**Whole-cell proteome of mock-infected human HaCaT keratinocytes, 2 hours [1-240 of 5778]**

HaCaT cells are an immortalized human skin keratinocyte line. Here they were mock-infected in parallel with a herpes simplex virus 1 (HSV-1) infection time course and harvested 2 hours later. Whole-cell lysates were digested and quantified with tandem mass tags and MS3 acquisition.

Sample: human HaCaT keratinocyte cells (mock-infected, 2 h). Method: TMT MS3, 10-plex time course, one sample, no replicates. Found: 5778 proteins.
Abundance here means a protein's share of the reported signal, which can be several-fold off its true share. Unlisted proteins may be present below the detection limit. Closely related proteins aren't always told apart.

AHNAK (Neuroblast differentiation-associated protein AHNAK) [Q09666]: 1.3%; PLEC (Plectin) [Q15149]: 0.49%; MYH9 (Myosin-9) [P35579]: 0.46%; FLNB (Filamin-B) [O75369]: 0.45%; FLNA (Filamin-A) [P21333]: 0.44%; HSPA8 (Heat shock cognate 71 kDa protein) [P11142]: 0.42%; LMNA (Prelamin-A/C) [P02545]: 0.37%; HSP90AA1 (Heat shock protein HSP 90-alpha) [P07900]: 0.34%; EEF2 (Elongation factor 2) [P13639]: 0.29%; GAPDH (Glyceraldehyde-3-phosphate dehydrogenase) [P04406]: 0.29%; H2AX (Histone H2AX) [P16104]: 0.24%; HSPA5 (Endoplasmic reticulum chaperone BiP) [P11021]: 0.24%; MYOF (Myoferlin) [Q9NZM1]: 0.23%; ENO1 (Alpha-enolase) [P06733]: 0.23%; TUBA1B (Tubulin alpha-1B chain) [P68363]: 0.23%; H2BC18 (Histone H2B type 2-F) [Q5QNW6]: 0.22%; VCL (Vinculin) [P18206]: 0.21%; SPTAN1 (Spectrin alpha chain, non-erythrocytic 1) [Q13813]: 0.21%; EPRS1 (Bifunctional glutamate/proline--tRNA ligase) [P07814]: 0.21%; MKI67 (Proliferation marker protein Ki-67) [P46013]: 0.21%; HSPA1B (Heat shock 70 kDa protein 1B) [P0DMV9]: 0.21%; HSP90AB1 (Heat shock protein HSP 90-beta) [P08238]: 0.21%; PKM (Pyruvate kinase PKM) [P14618]: 0.2%; DYNC1H1 (Cytoplasmic dynein 1 heavy chain 1) [Q14204]: 0.2%; ANXA1 (Annexin A1) [P04083]: 0.2%.
NCL (Nucleolin) [P19338]: 0.2%; PRKDC (DNA-dependent protein kinase catalytic subunit) [P78527]: 0.2%; TUBB4B (Tubulin beta-4B chain) [P68371]: 0.19%; H1-3 (Histone H1.3) [P16402]: 0.19%; STIP1 (Stress-induced-phosphoprotein 1) [P31948]: 0.19%; PGK1 (Phosphoglycerate kinase 1) [P00558]: 0.19%; PLS3 (Plastin-3) [P13797]: 0.18%; CLTC (Clathrin heavy chain 1) [Q00610]: 0.18%; HSPD1 (60 kDa heat shock protein, mitochondrial) [P10809]: 0.18%; HSPA4 (Heat shock 70 kDa protein 4) [P34932]: 0.18%; RANBP2 (E3 SUMO-protein ligase RanBP2) [P49792]: 0.17%; KTN1 (Kinectin) [Q86UP2]: 0.17%; NME2 (Nucleoside diphosphate kinase B) [P22392]: 0.17%; YWHAE (14-3-3 protein epsilon) [P62258]: 0.17%; RPL7A (Large ribosomal subunit protein eL8) [P62424]: 0.17%; SPTBN1 (Spectrin beta chain, non-erythrocytic 1) [Q01082]: 0.17%; ACTN4 (Alpha-actinin-4) [O43707]: 0.17%; IQGAP1 (Ras GTPase-activating-like protein IQGAP1) [P46940]: 0.17%; SFN (14-3-3 protein sigma) [P31947]: 0.17%; EZR (Ezrin) [P15311]: 0.16%; LRPPRC (Leucine-rich PPR motif-containing protein, mitochondrial) [P42704]: 0.16%; TPR (Nucleoprotein TPR) [P12270]: 0.16%; PDIA3 (Protein disulfide-isomerase A3) [P30101]: 0.16%; RPS3 (Small ribosomal subunit protein uS3) [P23396]: 0.16%; SERPINB5 (Serpin B5) [P36952]: 0.15%.
HMGB1 (High mobility group protein B1) [P09429]: 0.15%; AHNAK2 (Protein AHNAK2) [Q8IVF2]: 0.15%; CCT5 (T-complex protein 1 subunit epsilon) [P48643]: 0.15%; HSPH1 (Heat shock protein 105 kDa) [Q92598]: 0.15%; PPL (Periplakin) [O60437]: 0.15%; PRPF8 (Pre-mRNA-processing-splicing factor 8) [Q6P2Q9]: 0.14%; PCNA (Proliferating cell nuclear antigen) [P12004]: 0.14%; PPIA (Peptidyl-prolyl cis-trans isomerase A) [P62937]: 0.14%; ALDOA (Fructose-bisphosphate aldolase A) [P04075]: 0.14%; RPL5 (Large ribosomal subunit protein uL18) [P46777]: 0.14%; TKT (Transketolase) [P29401]: 0.14%; NUMA1 (Nuclear mitotic apparatus protein 1) [Q14980]: 0.14%; CCT8 (T-complex protein 1 subunit theta) [P50990]: 0.14%; FKBP4 (Peptidyl-prolyl cis-trans isomerase FKBP4) [Q02790]: 0.13%; HNRNPM (Heterogeneous nuclear ribonucleoprotein M) [P52272]: 0.13%; FASN (Fatty acid synthase) [P49327]: 0.13%; HSPA9 (Stress-70 protein, mitochondrial) [P38646]: 0.13%; EEF1G (Elongation factor 1-gamma) [P26641]: 0.13%; LDHA (L-lactate dehydrogenase A chain) [P00338]: 0.13%; SMC2 (Structural maintenance of chromosomes protein 2) [O95347]: 0.13%; RPS11 (Small ribosomal subunit protein uS17) [P62280]: 0.13%; P4HB (Protein disulfide-isomerase) [P07237]: 0.13%; H3C1 (Histone H3.1) [P68431]: 0.13%; HNRNPC (Heterogeneous nuclear ribonucleoproteins C1/C2) [P07910]: 0.13%; PARP1 (Poly [ADP-ribose] polymerase 1) [P09874]: 0.13%.
ATP1A1 (Sodium/potassium-transporting ATPase subunit alpha-1) [P05023]: 0.13%; SYNE2 (Nesprin-2) [Q8WXH0]: 0.13%; EIF3A (Eukaryotic translation initiation factor 3 subunit A) [Q14152]: 0.13%; HNRNPU (Heterogeneous nuclear ribonucleoprotein U) [Q00839]: 0.13%; RRBP1 (Ribosome-binding protein 1) [Q9P2E9]: 0.13%; EEF1A1P5 (Putative elongation factor 1-alpha-like 3) [Q5VTE0]: 0.12%; PA2G4 (Proliferation-associated protein 2G4) [Q9UQ80]: 0.12%; RPL3 (Large ribosomal subunit protein uL3) [P39023]: 0.12%; MAP4 (Microtubule-associated protein 4) [P27816]: 0.12%; MYH10 (Myosin-10) [P35580]: 0.12%; RPL4 (Large ribosomal subunit protein uL4) [P36578]: 0.12%; HSP90B1 (Endoplasmin) [P14625]: 0.12%; PRDX1 (Peroxiredoxin-1) [Q06830]: 0.12%; AARS1 (Alanine--tRNA ligase, cytoplasmic) [P49588]: 0.12%; MTHFD1 (C-1-tetrahydrofolate synthase, cytoplasmic) [P11586]: 0.12%; AHCY (Adenosylhomocysteinase) [P23526]: 0.12%; CAST (Calpastatin) [P20810]: 0.12%; SNRNP200 (U5 small nuclear ribonucleoprotein 200 kDa helicase) [O75643]: 0.12%; SMC1A (Structural maintenance of chromosomes protein 1A) [Q14683]: 0.12%; DDX21 (Nucleolar RNA helicase 2) [Q9NR30]: 0.12%; EVPL (Envoplakin) [Q92817]: 0.11%; RPS3A (Small ribosomal subunit protein eS1) [P61247]: 0.11%; SFPQ (Splicing factor, proline- and glutamine-rich) [P23246]: 0.11%; PDLIM1 (PDZ and LIM domain protein 1) [O00151]: 0.11%; EIF4G1 (Eukaryotic translation initiation factor 4 gamma 1) [Q04637]: 0.11%.
TCOF1 (Treacle protein) [Q13428]: 0.11%; MYO1B (Unconventional myosin-Ib) [O43795]: 0.11%; RAN (GTP-binding nuclear protein Ran) [P62826]: 0.11%; EPPK1 (Epiplakin) [P58107]: 0.11%; PYGL (Glycogen phosphorylase, liver form) [P06737]: 0.11%; GART (Trifunctional purine biosynthetic protein adenosine-3) [P22102]: 0.11%; DHX9 (ATP-dependent RNA helicase A) [Q08211]: 0.1%; TRIM29 (Tripartite motif-containing protein 29) [Q14134]: 0.1%; TPI1 (Triosephosphate isomerase) [P60174]: 0.1%; SSB (Lupus La protein) [P05455]: 0.1%; GPI (Glucose-6-phosphate isomerase) [P06744]: 0.1%; EIF5B (Eukaryotic translation initiation factor 5B) [O60841]: 0.1%; PRRC2C (Protein PRRC2C) [Q9Y520]: 0.1%; MACF1 (Microtubule-actin cross-linking factor 1, isoforms 1/2/3/4/5) [Q9UPN3]: 0.1%; PDIA4 (Protein disulfide-isomerase A4) [P13667]: 0.1%; COPB2 (Coatomer subunit beta') [P35606]: 0.1%; TARS1 (Threonine--tRNA ligase 1, cytoplasmic) [P26639]: 0.1%; RPS10 (Small ribosomal subunit protein eS10) [P46783]: 0.1%; ILF3 (Interleukin enhancer-binding factor 3) [Q12906]: 0.1%; CAP1 (Adenylyl cyclase-associated protein 1) [Q01518]: 0.1%; VCP (Transitional endoplasmic reticulum ATPase) [P55072]: 0.1%; NASP (Nuclear autoantigenic sperm protein) [P49321]: 0.1%; ACTB (Actin, cytoplasmic 1) [P60709]: 0.1%; SLK (STE20-like serine/threonine-protein kinase) [Q9H2G2]: 0.099%; PSMD2 (26S proteasome non-ATPase regulatory subunit 2) [Q13200]: 0.098%.
TLN1 (Talin-1) [Q9Y490]: 0.098%; SERBP1 (SERPINE1 mRNA-binding protein 1) [Q8NC51]: 0.096%; CCT2 (T-complex protein 1 subunit beta) [P78371]: 0.094%; CCT3 (T-complex protein 1 subunit gamma) [P49368]: 0.094%; RPL27A (Large ribosomal subunit protein uL15) [P46776]: 0.094%; XRCC6 (X-ray repair cross-complementing protein 6) [P12956]: 0.094%; H4C1 (Histone H4) [P62805]: 0.093%; SUPT16H (FACT complex subunit SPT16) [Q9Y5B9]: 0.093%; RPS2 (Small ribosomal subunit protein uS5) [P15880]: 0.093%; HSPE1 (10 kDa heat shock protein, mitochondrial) [P61604]: 0.092%; PPIB (Peptidyl-prolyl cis-trans isomerase B) [P23284]: 0.092%; GOT2 (Aspartate aminotransferase, mitochondrial) [P00505]: 0.091%; XRCC5 (X-ray repair cross-complementing protein 5) [P13010]: 0.091%; BCAP31 (B-cell receptor-associated protein 31) [P51572]: 0.091%; NOLC1 (Nucleolar and coiled-body phosphoprotein 1) [Q14978]: 0.091%; HNRNPR (Heterogeneous nuclear ribonucleoprotein R) [O43390]: 0.091%; TFRC (Transferrin receptor protein 1) [P02786]: 0.091%; MDH2 (Malate dehydrogenase, mitochondrial) [P40926]: 0.09%; IMMT (MICOS complex subunit MIC60) [Q16891]: 0.09%; GLUD1 (Glutamate dehydrogenase 1, mitochondrial) [P00367]: 0.09%; PSMD1 (26S proteasome non-ATPase regulatory subunit 1) [Q99460]: 0.09%; ATP5F1B (ATP synthase F(1) complex subunit beta, mitochondrial) [P06576]: 0.089%; EEF1D (Elongation factor 1-delta) [P29692]: 0.088%; RAD50 (DNA repair protein RAD50) [Q92878]: 0.088%; RPL32 (Large ribosomal subunit protein eL32) [P62910]: 0.088%.
TOP2A (DNA topoisomerase 2-alpha) [P11388]: 0.088%; UBA1 (Ubiquitin-like modifier-activating enzyme 1) [P22314]: 0.087%; NAA15 (N-alpha-acetyltransferase 15, NatA auxiliary subunit) [Q9BXJ9]: 0.087%; PYGB (Glycogen phosphorylase, brain form) [P11216]: 0.086%; ANXA8L1 (Annexin A8-like protein 1) [Q5VT79]: 0.086%; TUBB3 (Tubulin beta-3 chain) [Q13509]: 0.086%; EIF2S2 (Eukaryotic translation initiation factor 2 subunit 2) [P20042]: 0.086%; TOP1 (DNA topoisomerase 1) [P11387]: 0.086%; DDX5 (Probable ATP-dependent RNA helicase DDX5) [P17844]: 0.085%; PHGDH (D-3-phosphoglycerate dehydrogenase) [O43175]: 0.085%; LMNB2 (Lamin-B2) [Q03252]: 0.085%; KIF5B (Kinesin-1 heavy chain) [P33176]: 0.085%; EIF3B (Eukaryotic translation initiation factor 3 subunit B) [P55884]: 0.085%; TJP2 (Tight junction protein 2) [Q9UDY2]: 0.085%; NUDC (Nuclear migration protein nudC) [Q9Y266]: 0.085%; ATP5F1A (ATP synthase F(1) complex subunit alpha, mitochondrial) [P25705]: 0.085%; BZW1 (eIF5-mimic protein 2) [Q7L1Q6]: 0.084%; LMNB1 (Lamin-B1) [P20700]: 0.084%; SMC3 (Structural maintenance of chromosomes protein 3) [Q9UQE7]: 0.084%; THRAP3 (Thyroid hormone receptor-associated protein 3) [Q9Y2W1]: 0.084%; RPS6 (Small ribosomal subunit protein eS6) [P62753]: 0.083%; PFKP (ATP-dependent 6-phosphofructokinase, platelet type) [Q01813]: 0.083%; RPL13A (Large ribosomal subunit protein uL13) [P40429]: 0.083%; COPA (Coatomer subunit alpha) [P53621]: 0.083%; RPL6 (Large ribosomal subunit protein eL6) [Q02878]: 0.083%.
CTTN (Src substrate cortactin) [Q14247]: 0.083%; CCT6A (T-complex protein 1 subunit zeta) [P40227]: 0.083%; CSDE1 (Cold shock domain-containing protein E1) [O75534]: 0.082%; EIF3L (Eukaryotic translation initiation factor 3 subunit L) [Q9Y262]: 0.082%; CFL1 (Cofilin-1) [P23528]: 0.082%; CTNNA1 (Catenin alpha-1) [P35221]: 0.082%; SEPTIN9 (Septin-9) [Q9UHD8]: 0.082%; CALR (Calreticulin) [P27797]: 0.081%; ACTN1 (Alpha-actinin-1) [P12814]: 0.081%; CANX (Calnexin) [P27824]: 0.081%; GTPBP4 (GTP-binding protein 4) [Q9BZE4]: 0.081%; EIF2S1 (Eukaryotic translation initiation factor 2 subunit 1) [P05198]: 0.081%; RPL24 (Large ribosomal subunit protein eL24) [P83731]: 0.08%; KHSRP (Far upstream element-binding protein 2) [Q92945]: 0.08%; RPS9 (Small ribosomal subunit protein uS4) [P46781]: 0.08%; TRIP11 (Thyroid receptor-interacting protein 11) [Q15643]: 0.079%; DDX27 (Probable ATP-dependent RNA helicase DDX27) [Q96GQ7]: 0.079%; PDCD11 (Protein RRP5 homolog) [Q14690]: 0.079%; SF3B2 (Splicing factor 3B subunit 2) [Q13435]: 0.079%; SF3B3 (Splicing factor 3B subunit 3) [Q15393]: 0.079%; PABPC1 (Polyadenylate-binding protein 1) [P11940]: 0.079%; UACA (Uveal autoantigen with coiled-coil domains and ankyrin repeats) [Q9BZF9]: 0.079%; HADHA (Trifunctional enzyme subunit alpha, mitochondrial) [P40939]: 0.079%; SND1 (Staphylococcal nuclease domain-containing protein 1) [Q7KZF4]: 0.079%; HNRNPD (Heterogeneous nuclear ribonucleoprotein D0) [Q14103]: 0.078%.
TAGLN2 (Transgelin-2) [P37802]: 0.078%; SF3B1 (Splicing factor 3B subunit 1) [O75533]: 0.078%; EIF4G2 (Eukaryotic translation initiation factor 4 gamma 2) [P78344]: 0.078%; EIF3C (Eukaryotic translation initiation factor 3 subunit C) [Q99613]: 0.077%; RPS18 (Small ribosomal subunit protein uS13) [P62269]: 0.077%; PNN (Pinin) [Q9H307]: 0.077%; TUFM (Elongation factor Tu, mitochondrial) [P49411]: 0.077%; YWHAZ (14-3-3 protein zeta/delta) [P63104]: 0.077%; TRIM28 (Transcription intermediary factor 1-beta) [Q13263]: 0.077%; LIMA1 (LIM domain and actin-binding protein 1) [Q9UHB6]: 0.076%; SMC4 (Structural maintenance of chromosomes protein 4) [Q9NTJ3]: 0.076%; CKAP5 (Cytoskeleton-associated protein 5) [Q14008]: 0.076%; CSE1L (Exportin-2) [P55060]: 0.076%; DNMT1 (DNA (cytosine-5)-methyltransferase 1) [P26358]: 0.076%; TPP2 (Tripeptidyl-peptidase 2) [P29144]: 0.076%; HNRNPA2B1 (Heterogeneous nuclear ribonucleoproteins A2/B1) [P22626]: 0.076%; RUVBL2 (RuvB-like 2) [Q9Y230]: 0.075%; ADAR (Double-stranded RNA-specific adenosine deaminase) [P55265]: 0.075%; WARS1 (Tryptophan--tRNA ligase, cytoplasmic) [P23381]: 0.075%; CAVIN1 (Caveolae-associated protein 1) [Q6NZI2]: 0.075%; HNRNPUL2 (Heterogeneous nuclear ribonucleoprotein U-like protein 2) [Q1KMD3]: 0.075%; PFN1 (Profilin-1) [P07737]: 0.075%; HNRNPK (Heterogeneous nuclear ribonucleoprotein K) [P61978]: 0.075%; HDLBP (Vigilin) [Q00341]: 0.075%; CAND1 (Cullin-associated NEDD8-dissociated protein 1) [Q86VP6]: 0.075%.
SLC3A2 (Amino acid transporter heavy chain SLC3A2) [P08195]: 0.074%; RPL7 (Large ribosomal subunit protein uL30) [P18124]: 0.074%; RRM1 (Ribonucleoside-diphosphate reductase large subunit) [P23921]: 0.074%; MYH14 (Myosin-14) [Q7Z406]: 0.074%; FSCN1 (Fascin) [Q16658]: 0.074%; CTNND1 (Catenin delta-1) [O60716]: 0.073%; TALDO1 (Transaldolase) [P37837]: 0.073%; TCP1 (T-complex protein 1 subunit alpha) [P17987]: 0.073%; EFTUD2 (116 kDa U5 small nuclear ribonucleoprotein component) [Q15029]: 0.073%; GLG1 (Golgi apparatus protein 1) [Q92896]: 0.073%; PGD (6-phosphogluconate dehydrogenase, decarboxylating) [P52209]: 0.073%; H1-5 (Histone H1.5) [P16401]: 0.072%; ARCN1 (Coatomer subunit delta) [P48444]: 0.072%; RACK1 (Small ribosomal subunit protein RACK1) [P63244]: 0.072%; DIAPH1 (Protein diaphanous homolog 1) [O60610]: 0.072%.

The most abundant proteins are the giant scaffold AHNAK, cytoskeletal crosslinkers such as plectin and filamins, non-muscle myosin-9, and chaperones of the HSP70 and HSP90 families. Glycolytic enzymes and translation factors are also near the top. The proliferation marker Ki-67 and the epithelial 14-3-3 sigma (SFN) rank highly, in keeping with a dividing epithelial line.